== Mus musculus Calicin (Ccin) ==

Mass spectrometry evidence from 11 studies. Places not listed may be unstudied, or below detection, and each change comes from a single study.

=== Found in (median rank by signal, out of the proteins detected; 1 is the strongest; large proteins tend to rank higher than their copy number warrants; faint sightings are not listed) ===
  sperm [#1100 of 4600 (2 studies, 140 to 2100)]
  testis [#1300 of 5200 (5 studies, 770 to 1600)]
  round spermatids [#2500 of 6100 (2 studies, 2400 to 2700)]

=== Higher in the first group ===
  sorted male germ cells from mouse testis | round spermatids vs late diplotene spermatocytes | 4.9x (n=3)

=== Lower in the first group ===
  sperm from the cauda epididymis of 8-week-old male mice | Tmem232 knockout vs wild type | 2.4x (n=3)
  testis of 11-month-old male mice | human aromatase overexpression (AROM+) vs wild type | 3.4x (n=3)
  testes of adult mice | Mov10l1 conditional knockout vs littermate control | 36x (n=5)
  testis of six-week-old male C57 mice | NHWD870 (4 mg/kg, 3 weeks) vs untreated | 1.4x (n=3)